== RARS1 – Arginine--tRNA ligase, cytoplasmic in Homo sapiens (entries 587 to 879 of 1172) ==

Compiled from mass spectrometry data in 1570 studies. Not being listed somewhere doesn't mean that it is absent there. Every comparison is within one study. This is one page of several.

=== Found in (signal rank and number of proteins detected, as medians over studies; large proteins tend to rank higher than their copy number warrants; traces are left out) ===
MDA-MB-435 cells | #470 of 2000 (1 study)
OCI-AML2 cells | #760 of 5200 (2 studies, 430 to 1100)
LN-18 cells | #500 of 2300 (1 study)
anterior lens capsule | #770 of 5500 (1 study)
iPSC-derived cortical neurons | #770 of 5500 (2 studies, 460 to 1100)
ileum | #620 of 3500 (1 study)
monocytes (Homo sapiens with Zika virus) | #560 of 2800 (1 study)
iPSC-derived cardiomyocyte differentiation culture | #700 of 4400 (1 study)
thoracic aorta | #870 of 6800 (1 study)
OCI cells | #570 of 2900 (1 study)
monocyte-derived mature dendritic cells (Homo sapiens with Human alphaherpesvirus 1) | #660 of 3900 (1 study)
microglia | #910 of 7200 (1 study)
cartilage chondrocytes | #590 of 3100 (1 study)
HaCaT cells | #510 of 2300 (10 studies, middle half 390 to 590)
N/TERT-1 keratinocytes | #880 of 6900 (1 study)
C-33 A cells | #400 of 1400 (1 study)
pancreatic ductal adenocarcinoma xenograft (Homo sapiens with Mus musculus) | #570 of 2800 (1 study)
KCNR cells | #1000 of 8700 (1 study)
oral squamous cell carcinoma | #730 of 4600 (1 study)
NLF cells | #640 of 3600 (1 study)
brainstem organoids | #590 of 3000 (1 study)
endometrial organoids | #350 of 1100 (1 study)
MAST109 cells | #1000 of 8700 (1 study)
LOUCY cells | #660 of 3600 (1 study)
dentate gyrus | #760 of 4900 (1 study)
CD34+ bone marrow cells | #700 of 4100 (1 study)
OCI-AML3 cells | #720 of 4300 (3 studies, 410 to 850)
HSB-2 cells | #630 of 3300 (1 study)
HSMM-C3 cells | #700 of 4100 (1 study)
stem cell-derived islets | #750 of 4700 (1 study)
mature monocyte-derived dendritic cells (Homo sapiens with human herpesvirus 1) | #680 of 3800 (1 study)
peripheral blood AML blasts | #820 of 5500 (1 study)
CD4+ CAR-T cells | #790 of 5100 (1 study)
craniopharyngioma | #670 of 3600 (1 study)
choroid plexus organoids | #880 of 6300 (1 study)
PANC-1 and stellate cell co-culture | #520 of 2200 (1 study)
coronary artery endothelial cells | #700 of 3900 (4 studies, 510 to 1700)
follicular fluid | #350 of 980 (1 study)
memory T cells | #830 of 5500 (1 study)
prostate cancer cells | #750 of 4500 (4 studies, 540 to 1200)
hepatocytes | #670 of 3500 (7 studies, 470 to 880)
testicular peritubular cells | #570 of 2600 (2 studies, 540 to 600)
bone marrow-derived mesenchymal stromal cells | #290 of 650 (1 study)
KURAMOCHI cells | #800 of 5100 (1 study)
pancreas | #670 of 3600 (6 studies, 360 to 1100)
intestine | #570 of 2600 (1 study)
chronic lymphocytic leukemia cells | #700 of 3800 (3 studies, 660 to 1600)
pancreatic stroma | #510 of 2000 (1 study)
induced regulatory T cells | #680 of 3500 (1 study)
liver | #780 of 4700 (21 studies, middle half 540 to 870)
T cells | #700 of 3700 (7 studies, 320 to 930)
heart left ventricle | #640 of 3100 (5 studies, 540 to 970)
kidney cortex | #640 of 3100 (3 studies, 630 to 710)
vertebra bone marrow | #850 of 5400 (1 study)
esophagus | #610 of 2800 (6 studies, 360 to 1000)
adrenal gland | #920 of 6300 (3 studies, 720 to 1200)
blood | #680 of 3400 (1 study)
transplanted colon organoids | #800 of 4700 (1 study)
thyroid gland | #740 of 4000 (3 studies, 620 to 870)
colon organoids | #680 of 3300 (3 studies, 230 to 700)
skin | #690 of 3400 (11 studies, middle half 570 to 840)
skin tumor | #960 of 6500 (1 study)
cardiac organoids | #860 of 5200 (2 studies, 680 to 1000)
right atrium | #860 of 5200 (2 studies, 780 to 940)
monocyte-derived mature dendritic cells | #740 of 3900 (1 study)
OVCAR-3 cells | #1000 of 7300 (3 studies, 500 to 1100)
small airway | #620 of 2600 (1 study)
telencephalic organoids | #930 of 5900 (1 study)
induced hepatocytes | #920 of 5900 (1 study)
HK-2 cells (Homo sapiens with Severe acute respiratory syndrome coronavirus 2) | #800 of 4300 (1 study)
Hs68 cells | #420 of 1200 (1 study)
CD4+ T cells | #880 of 5200 (4 studies, 410 to 1300)
germinal vesicle oocytes | #950 of 6000 (1 study)
decidua | #540 of 1900 (1 study)
epidermis | #560 of 2100 (4 studies, 490 to 760)
epidermal keratinocytes | #680 of 2900 (3 studies, 410 to 990)
imBMEP-A cells | #740 of 3500 (1 study)
reticulocytes | #430 of 1200 (1 study)
H1944 cells | #650 of 2700 (1 study)
iPSC-derived neural stem cells (Homo sapiens with Zika virus) | #490 of 1500 (1 study)
NBL-S cells | #790 of 3900 (1 study)
prostate tumor orthograft (Homo sapiens with Mus musculus) | #690 of 3000 (1 study)
HK-2 cells | #860 of 4600 (2 studies, 650 to 1100)
left atrium | #920 of 5300 (1 study)
BeWo b30 cells | #810 of 4000 (1 study)
left ventricle | #910 of 5000 (5 studies, 870 to 1800)
iPSC-derived midbrain dopaminergic neurons | #1100 of 6800 (2 studies, 810 to 1300)
RH36 cells | #840 of 4300 (1 study)
iPSC-derived neural stem cells | #500 of 1500 (1 study)
left atrial appendage | #600 of 2200 (1 study)
hTERT-BJ-5ta fibroblasts | #620 of 2300 (1 study)
1411H cells | #590 of 2100 (1 study)
monocyte-derived dendritic cells | #600 of 2100 (1 study)
liver microtissues | #470 of 1300 (1 study)
2-cell embryo | #1000 of 6100 (1 study)
blood platelets | #660 of 2600 (4 studies, 290 to 980)
CD8+ T cells | #670 of 2600 (3 studies, 430 to 960)
VL-17A cells | #1000 of 6100 (1 study)
head and neck squamous cell carcinoma tumor | #1300 of 9200 (1 study)
oocytes | #570 of 1900 (1 study)
SiHa cells | #500 of 1400 (1 study)
AMO-1 cells | #830 of 3900 (2 studies, 580 to 1100)
ALL-SIL cells | #760 of 3300 (1 study)
bone marrow leukemic blasts | #620 of 2200 (1 study)
monocyte-derived mature dendritic cells (Homo sapiens with Human alphaherpesvirus 2) | #820 of 3900 (1 study)
hepatocyte spheroids | #750 of 3200 (3 studies, 520 to 1100)
adrenal medulla | #660 of 2400 (1 study)
HPB-ALL cells | #760 of 3200 (1 study)
low-density neutrophils | #760 of 3200 (1 study)
monocytes | #720 of 2900 (4 studies, 520 to 950)
Huh7 xenograft tumor (Homo sapiens with Mus musculus) | #880 of 4400 (1 study)
endometrial stromal cells | #480 of 1300 (1 study)
iPSC-derived microglia | #930 of 4800 (4 studies, 580 to 1000)
MDA-MB-436 cells | #550 of 1600 (1 study)
intermediate monocytes | #870 of 4100 (1 study)
EBC-1 cells | #960 of 5000 (2 studies, 900 to 1000)
vertebra | #1000 of 5700 (1 study)
iPSC-derived neural stem cells (Homo sapiens with Dengue virus) | #530 of 1500 (1 study)
retina | #880 of 4100 (2 studies, 340 to 1400)
hepatocyte-like cells | #790 of 3300 (1 study)
breast | #710 of 2600 (5 studies, 500 to 1600)
MUTZ-3 cells | #890 of 4200 (1 study)
peripheral blood leukocytes | #890 of 4100 (1 study)
ascending colon | #660 of 2300 (1 study)
hippocampal graft (Homo sapiens with Mus musculus) | #1200 of 7600 (1 study)
pelvis | #1000 of 5400 (1 study)
mature monocyte-derived dendritic cells (Homo sapiens with human herpesvirus 2) | #870 of 3800 (1 study)
skull bone marrow | #930 of 4300 (1 study)
gastric tumor tissue | #550 of 1500 (1 study)
aortic smooth muscle cells | #1000 of 5300 (1 study)
HCA2 fibroblasts | #630 of 2000 (1 study)
primary hepatocytes | #1000 of 4900 (3 studies, 970 to 1000)
NUGC-4 cells | #690 of 2300 (1 study)
H1975 cells | #790 of 3000 (1 study)
tonsil | #1000 of 5000 (1 study)
LGG275 astrocytoma cells | #1000 of 5300 (1 study)
stratum corneum | #850 of 3500 (1 study)
myotubes | #720 of 2500 (3 studies, 280 to 880)
oral squamous cell carcinoma tissue | #600 of 1700 (1 study)
SU-DIPGXIII cells | #740 of 2600 (1 study)
ventricular zone | #740 of 2600 (1 study)
KARPAS-45 cells | #850 of 3400 (1 study)
teratoma | #850 of 3400 (1 study)
thymus | #820 of 3100 (1 study)
pancreatic tumor stroma | #650 of 1900 (1 study)
HepaRG cells | #700 of 2200 (3 studies, 420 to 980)
hematopoietic stem cells | #880 of 3500 (1 study)
adipose-derived stem cells | #830 of 3100 (1 study)
colon submucosa/wall | #820 of 3000 (1 study)
mitral valve | #820 of 3000 (1 study)
CD3+ T cells | #840 of 3100 (1 study)
tumor interstitial fluid | #720 of 2200 (1 study)
endometrium | #960 of 4000 (1 study)
diffuse intrinsic pontine glioma cells | #790 of 2600 (1 study)
bile duct | #1100 of 4600 (1 study)
skull | #1000 of 4200 (2 studies, 860 to 1200)
skin dermal-epidermal junction | #480 of 920 (1 study)
glomeruli | #980 of 3800 (2 studies, 950 to 1000)
blood neutrophils | #990 of 3800 (9 studies, middle half 940 to 1300)
soleus muscle | #1100 of 4700 (2 studies)
substantia nigra | #1100 of 5000 (2 studies, 1100 to 1200)
placental villi | #910 of 3200 (1 study)
SCC-25 cells | #920 of 3300 (1 study)
femoral artery | #970 of 3600 (1 study)
esophageal epithelium | #810 of 2500 (1 study)
kidney organoids | #1000 of 3800 (2 studies, 720 to 1300)
kidney | #900 of 3100 (8 studies, middle half 750 to 1100)
tear fluid | #800 of 2400 (5 studies, 310 to 1200)
cortical neurons | #760 of 2200 (1 study)
pheochromocytoma cells | #990 of 3600 (1 study)
adipose tissue mast cells | #910 of 3000 (1 study)
brain | #1100 of 4700 (5 studies, 800 to 1600)
fibroblastic foci | #750 of 2000 (2 studies, 720 to 790)
meningioma | #680 of 1600 (2 studies, 430 to 930)
upper respiratory tract swabs (Homo sapiens with Severe acute respiratory syndrome coronavirus 2) | #590 of 1200 (1 study)
regulatory T cells | #960 of 3100 (1 study)
neutrophils | #940 of 2900 (5 studies, 800 to 1500)
sonicate fluid | #920 of 2700 (1 study)
B cells | #950 of 2900 (3 studies, 790 to 1400)
trigeminal ganglion | #840 of 2300 (1 study)
prostate | #890 of 2500 (3 studies, 600 to 1700)
placental villi (Homo sapiens with Zika virus) | #1000 of 3200 (1 study)
platelets | #1000 of 3500 (5 studies, 180 to 1400)
temporal cortex | #1200 of 4800 (2 studies, 1000 to 1400)
gingival crevicular fluid (Homo sapiens with microbial community) | #880 of 2500 (1 study)
conventional CD4+ T cells | #970 of 3000 (1 study)
HCT-15 cells | #1400 of 5900 (2 studies, 650 to 2100)
patient-derived glioblastoma cells | #1100 of 4100 (1 study)
lung alveoli | #740 of 1700 (1 study)
urinary bladder | #1000 of 3100 (2 studies, 730 to 1300)
gingiva | #690 of 1400 (1 study)
frontal cortex | #1100 of 3900 (4 studies, 880 to 1900)
skin mast cells | #990 of 2900 (1 study)
interventricular septum | #1400 of 5400 (1 study)
ocular surface | #740 of 1600 (1 study)
pancreatic ductal adenocarcinoma cells | #700 of 1400 (1 study)
MCF7-TR cells | #660 of 1300 (1 study)
carotid artery | #860 of 2200 (1 study)
lung | #1100 of 3400 (9 studies, middle half 630 to 1200)
lens | #580 of 980 (1 study)
carotid atherosclerotic plaque | #1200 of 4400 (1 study)
differentiated SH-SY5Y cells | #680 of 1300 (1 study)
frontal lobe | #1000 of 3000 (1 study)
dermis | #950 of 2500 (2 studies, 860 to 1000)
intracellular in epithelial cells (Pseudomonas aeruginosa with Homo sapiens) | #1200 of 4200 (1 study)
glomerulus | #810 of 1800 (5 studies, 380 to 1200)
subcutaneous adipose tissue | #1200 of 3900 (3 studies, 830 to 2400)
glioblastoma tumor | #1100 of 3100 (1 study)
heart | #1100 of 3500 (4 studies, 780 to 1400)
CD8+ T cell clones | #1000 of 2800 (1 study)
skeletal muscle | #950 of 2400 (13 studies, middle half 820 to 1200)
menstrual blood-derived mesenchymal stem cells | #700 of 1300 (1 study)
3D intestinal model | #650 of 1100 (1 study)
spleen | #1100 of 3200 (1 study)
uterine fluid | #970 of 2400 (1 study)
bronchoalveolar lavage fluid | #1100 of 3200 (2 studies, 1100 to 1200)
cerebral cortex | #1500 of 5500 (5 studies, 1000 to 1700)
white matter | #1400 of 5200 (2 studies, 960 to 1900)
left ventricle myocardium | #1000 of 2700 (2 studies, 870 to 1200)
mature scar | #760 of 1400 (1 study)
gastric tumor tissue immune cells | #810 of 1600 (1 study)
3D intestinal model (Homo sapiens with Entamoeba histolytica) | #710 of 1200 (1 study)
ileal surface epithelium | #660 of 1100 (1 study)
Huh-7 Lunet cells | #1100 of 2700 (1 study)
middle temporal gyrus | #1200 of 3200 (1 study)
IMR-32 cells | #1100 of 3200 (1 study)
sensorimotor cortex | #1200 of 3200 (1 study)
amniotic fluid cells | #1100 of 2700 (1 study)
lung airway cells | #790 of 1500 (1 study)
circulating osteoprogenitor cells | #1100 of 2900 (1 study)
gingival epithelial cells | #700 of 1100 (1 study)
dorsolateral prefrontal cortex | #1100 of 2800 (1 study)
alveolar type 2 epithelial cells | #1100 of 2600 (1 study)
proximal colon | #830 of 1600 (1 study)
epithelium overlying fibroblastic foci | #1100 of 2500 (1 study)
PEO1 cells | #1700 of 6300 (1 study)
gastric tumor stroma | #830 of 1500 (1 study)
bone marrow | #1300 of 3800 (2 studies)
umbilical cord blood | #1000 of 2200 (1 study)
olfactory mucosa | #1200 of 3300 (1 study)
amnion | #990 of 2100 (1 study)
myocardium | #1200 of 2800 (1 study)
tumor-associated macrophages | #1500 of 4700 (2 studies, 510 to 2500)
distal colon | #860 of 1600 (1 study)
iPSC-derived skeletal muscle cells | #750 of 1200 (1 study)
RMG-1 cells | #1100 of 2500 (1 study)
sputum | #1100 of 2200 (2 studies, 720 to 1400)
blastocyst | #1700 of 5800 (1 study)
terminal ileum | #910 of 1500 (1 study)
type 1 skeletal muscle fibers | #1000 of 1900 (1 study)
muscle-tendon tissue | #1300 of 3000 (1 study)
olfactory bulb | #1300 of 3000 (2 studies, 1200 to 1500)
visceral adipose tissue | #1200 of 2400 (2 studies, 910 to 1400)
type 2 skeletal muscle fibers | #1100 of 1900 (1 study)
ovary | #1500 of 3600 (2 studies, 1300 to 1700)
rectal cancer | #1600 of 4000 (1 study)
semen | #1100 of 1800 (1 study)
naive B cells | #1100 of 1800 (1 study)
brainstem | #1600 of 4000 (1 study)
meninges | #1300 of 2800 (2 studies, 990 to 1700)
skeletal muscle fibers | #1200 of 2200 (5 studies, 930 to 1600)
premotor cortex | #1600 of 3700 (1 study)
aortic valve | #1600 of 3800 (1 study)
olfactory neuroepithelial cells | #1400 of 2900 (1 study)
duodenum | #1000 of 1500 (1 study)
cerebellum | #1600 of 3700 (4 studies, 890 to 2500)
occipital cortex | #1700 of 3800 (1 study)
hippocampus | #1800 of 4200 (3 studies, 790 to 2800)
lymph node | #1300 of 2000 (1 study)
thyroid | #1300 of 2100 (2 studies, 1100 to 1500)
anus | #1500 of 2600 (1 study)
right ventricle myocardium | #1500 of 2600 (1 study)
cultured adipocytes | #2300 of 6000 (1 study)
high-grade glioma | #1800 of 3500 (2 studies, 1600 to 2000)
infrarenal aorta | #1500 of 2300 (1 study)
thrombus | #1600 of 2300 (1 study)
motor cortex | #1800 of 3000 (1 study)
medulla oblongata | #1800 of 2900 (1 study)
perirhinal cortex | #2400 of 4900 (1 study)
occipital artery | #2200 of 4200 (1 study)
temporal artery | #2200 of 4200 (1 study)
parietal cortex | #2100 of 3700 (1 study)
melanoma tumor | #1800 of 2700 (1 study)
temporal lobe | #2200 of 3800 (1 study)
entorhinal cortex | #2600 of 4800 (1 study)
CA1 region of hippocampus | #2900 of 5300 (1 study)

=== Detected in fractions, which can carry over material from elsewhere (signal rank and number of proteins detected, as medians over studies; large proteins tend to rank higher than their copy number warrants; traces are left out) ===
fibroblasts, cytosol (Homo sapiens with Murine respirovirus) | #80 of 5900 (1 study)
fibroblasts, cytosol | #83 of 6100 (1 study)
HEK293T cells, SEC61b-positive ER membrane vesicles | #46 of 1700 (1 study)
HEK293 cells, polysome fractions 9-10 | #87 of 2900 (1 study)
HEK293T cells, microsomes | #140 of 6400 (1 study)
K562 cells, NP-40-soluble fraction | #140 of 5400 (1 study)
Huh7 cells, cytoplasm | #160 of 5700 (1 study)